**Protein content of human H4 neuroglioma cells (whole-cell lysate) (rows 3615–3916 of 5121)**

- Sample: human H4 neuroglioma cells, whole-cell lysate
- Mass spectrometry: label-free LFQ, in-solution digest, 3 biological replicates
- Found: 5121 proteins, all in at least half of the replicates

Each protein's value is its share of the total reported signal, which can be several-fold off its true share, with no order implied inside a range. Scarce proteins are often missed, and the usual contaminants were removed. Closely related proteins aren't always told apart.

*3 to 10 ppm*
- ABCB10
- ABCC3
- ABCD1
- ABHD17B
- ACOT8
- ACSS2
- ADA
- ADAM15
- ADISSP
- ALDH1L1
- ALG6
- ANAPC1
- ANAPC2
- ANKRD13A
- AP1S1
- ARHGEF18
- ARMC9
- ARMH3
- ASCC2
- ASF1A
- ATG9A
- ATM
- ATP11B
- ATP7A
- ATPAF1
- AURKA
- B4GALT3
- BAG5
- BCKDHB
- BPGM
- C11orf68
- C17orf75
- CA13
- CACTIN
- CAPN5
- CARD19
- CARMIL1
- CASP6
- CASP7
- CBX8
- CCDC134
- CCDC88A
- CCM2
- CCNA2
- CCNT1
- CDC42EP4
- CENPB
- CEP135
- CFAP410
- CHCHD6
- CHD2
- CHMP2A
- CHST12
- CHUK
- CIT
- CLASP2
- CLN3
- CLU
- CNOT10
- COG2
- COG5
- COG8
- COL4A2
- COL7A1
- COMMD5
- COPS7B
- CRIP2
- CSNK1A1
- CTDSPL2
- CTNNAL1
- CUL7
- CWC15
- CWC27
- CYP1B1
- DCAF1
- DCBLD2
- DDX31
- DEGS1
- DIAPH2
- DMAC2
- DNAJB4
- DOCK1
- DPF2
- DPP9
- DYRK1A
- EHHADH
- EIF2AK4
- EIF4E2
- ELF1
- EMC10
- ERCC2
- EXT1
- EZH2
- EZHIP
- FAF1
- FARP2
- FBXO7
- FHIP2A
- FKBP7
- FZD7
- GABPB1
- GBP2
- GDAP2
- GGA3
- GGCX
- GHITM
- GNPDA2
- GPAA1
- GPC4
- GPSM1
- GRK2
- GTF2B
- GTF2H4
- GTF3C2
- GTF3C3
- GTPBP6
- HELLS
- HELZ
- HERC2
- HIRIP3
- HPS3
- HPS5
- HS2ST1
- HSPA12A
- HUS1
- INCENP
- INTS10
- INTS14
- INTS2
- IRAK1
- ISCU
- ITM2C
- JMJD6
- KDSR
- KIF14
- KIF21A
- KMT2B
- KRR1
- KTI12
- LACTB2
- LARP4B
- LEO1
- LIMCH1
- LPXN
- LRRC8E
- LSM14B
- LYN
- MAGEA1
- MALT1
- MAP2K4
- MARCHF6
- MED23
- MEN1
- MFAP4
- MGLL
- MICU2
- MID1
- MKRN2
- MLF2
- MLPH
- MNAT1
- MOB4
- MPC2
- MPDZ
- MPHOSPH8
- MRPL42
- MRPS15
- MRPS21
- MSH3
- MX1
- MXRA8
- MYO1E
- MYO5A
- NARS2
- NCOR1
- NEU1
- NF2
- NFIX
- NFYA
- NHEJ1
- NOP9
- NR2C2AP
- NRAS
- NT5DC2
- NT5DC3
- ORC4
- OSMR
- OTUD4
- OTUD7B
- OXA1L
- P3H2
- PAK1
- PARN
- PCDH7
- PCDHGC3
- PCF11
- PCNT
- PEDS1
- PEX6
- PHAX
- PHRF1
- PIEZO1
- PIK3R2
- PLEKHF1
- PLXND1
- PMVK
- POLB
- POLD3
- POLR2L
- PPIG
- PPIL4
- PPM1B
- PPP1R21
- PRCC
- PRIM1
- PRKAB1
- PRKD2
- PRSS23
- PSME3IP1
- PTPMT1
- PVR
- PYCR3
- RAB35
- RABEP1
- RABEPK
- RAP2C
- RB1
- RBM22
- RBM26
- RBM4B/RBM4
- RCC1L
- RCE1
- RCOR1
- RDH10
- REEP4
- RETREG2
- RETREG3
- RGS10
- RMDN1
- RNF114
- RTL8C/RTL8A/RTL8B
- SAP18
- SCAF1
- SCRN2
- SDC1
- SFT2D3
- SLAIN2
- SLC25A40
- SLC35E1
- SLC4A1AP
- SLC67A1
- SNTB1
- SNX30
- SPAG7
- SPG7
- SRA1
- SRBD1
- SREK1
- STAM2
- STK4
- STRA6
- SURF6
- SVIL
- SYDE1
- SYNJ2
- TAF4
- TAOK1
- TAOK3
- TASOR
- TBC1D23
- TERF2IP
- TOM1L1
- TP53RK
- TPRG1L
- TRIM26
- TRIM65
- TRMT11
- TSPAN13
- TTC5
- TXLNG
- UBE2E2/UBE2E1/UBE2E3
- UBR7
- UIMC1
- UPF2
- URB2
- USP11
- USP19
- USP22/USP27X
- USP48
- VASN
- VAV2
- VCAN
- VEZT
- VPS39
- XRN1
- ZC3H18
- ZC3H7A
- ZC3HC1
- ZMYND8
- ZNF148
- ZNF346
- ZNF532